## Trim3 Tripartite motif-containing protein 3 in Rattus norvegicus

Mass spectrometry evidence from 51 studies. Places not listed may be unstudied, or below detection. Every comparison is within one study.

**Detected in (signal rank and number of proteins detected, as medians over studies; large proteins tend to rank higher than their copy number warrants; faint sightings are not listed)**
cerebellum molecular layer  rank 580 of 5100 (1 study)
trigeminal ganglion  rank 700 of 4800 (1 study)
cerebellar white matter  rank 820 of 4900 (1 study)
lateral septum  rank 990 of 3800 (1 study)
spleen  rank 890 of 2600 (1 study)
NR8383 macrophages  rank 650 of 1300 (1 study)
bone marrow mesenchymal stromal cells  rank 1600 of 7300 (1 study)
frontal cortex  rank 1400 of 5800 (2 studies, 1300 to 1500)
medial amygdala  rank 1300 of 4500 (1 study)
cortical neurons  rank 1200 of 3300 (2 studies, 1100 to 1200)
hippocampus  rank 1300 of 4400 (9 studies, middle half 1100 to 1400)
brain  rank 1200 of 3000 (8 studies, middle half 950 to 1200)
neurointermediate lobe of pituitary  rank 2000 of 7400 (2 studies, 2000 to 2100)
cerebral cortex  rank 1500 of 3900 (1 study)
lung  rank 1800 of 5100 (3 studies, 780 to 2700)
INS-1E cells  rank 2700 of 10000 (1 study)
neocortex  rank 1500 of 3300 (1 study)
spinal cord  rank 2000 of 5500 (4 studies, 1300 to 3600)
NR8383 cells  rank 1800 of 3700 (2 studies, 600 to 2900)
INS-1 cells  rank 2200 of 5000 (1 study)
testis  rank 1700 of 2900 (1 study)
kidney  rank 2400 of 5100 (5 studies, 1100 to 3100)
cultured neuronal cells  rank 2800 of 6300 (1 study)
nucleus accumbens  rank 2800 of 5900 (2 studies, 2400 to 3200)
medial prefrontal cortex  rank 2500 of 4500 (1 study)
glomerulus  rank 3200 of 6200 (1 study)
cardiomyocytes  rank 3200 of 5500 (1 study)
atrial cardiomyocytes  rank 3000 of 4400 (1 study)
kidney tubules  rank 3600 of 5900 (1 study)
heart  rank 3900 of 6500 (2 studies, 3700 to 4100)
primitive heart tube  rank 4400 of 7100 (1 study)
heart primordium  rank 4900 of 7200 (1 study)

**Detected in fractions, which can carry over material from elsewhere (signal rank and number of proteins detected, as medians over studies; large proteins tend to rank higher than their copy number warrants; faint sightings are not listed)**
hippocampus, synaptoneurosomes  rank 880 of 3800 (1 study)
INS-1E cells, membranes  rank 1500 of 9300 (1 study)
frontal cortex, synaptosomes  rank 1600 of 6700 (1 study)

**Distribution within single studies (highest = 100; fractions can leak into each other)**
brain 100, lung 58, spleen 46, kidney 36, down to testis 15
lung 100, kidney 63, skeletal muscle 51, testis 19
fractions of INS-1E cells: membranes 100, cytoplasm 48, whole 46, nucleus 32

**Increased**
3 days of differentiation vs undifferentiated myoblasts — membrane-enriched fraction of rat L6 myoblast cell line differentiated into myotubes — 1.5× (n=3)
7-day myotubes vs undifferentiated myoblasts — membrane-enriched fraction of rat L6 myoblast cell line differentiated into myotubes — 2× (n=3)

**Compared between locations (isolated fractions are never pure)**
brain vs liver — Rattus norvegicus — quantified only in brain (n=3)
membrane fraction vs total lysate — Rattus norvegicus INS-1E cells — 1.8× higher (n=3)
liver vs brain — Rattus norvegicus — 5.8× lower (n=8, technical repeats)
testis vs kidney — Rattus norvegicus — 3.2× lower (n=4)

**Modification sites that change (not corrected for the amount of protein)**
S437 phosphorylation (O70277): hyperosmotic stress vs untreated — differentiated rat L6 myotubes — 2.1× lower (n=3)